## SUMO-activating enzyme subunit 1 (sae1), Xenopus tropicalis

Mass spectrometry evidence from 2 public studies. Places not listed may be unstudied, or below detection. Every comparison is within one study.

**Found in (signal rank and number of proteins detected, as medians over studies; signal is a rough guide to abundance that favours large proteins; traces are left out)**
• toe tip with claw  no. 48 of 2100 (1 study)
• toe tip  no. 130 of 2300 (1 study)
• back skin  no. 140 of 2100 (1 study)
• embryo  no. 470 of 1900 (1 study)

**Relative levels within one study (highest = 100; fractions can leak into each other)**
• toe tip with claw 100, back skin 34, toe tip 23

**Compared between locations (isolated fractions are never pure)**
• clawed inner toe tips vs back skin, in Xenopus tropicalis: 3.6x higher (n=3)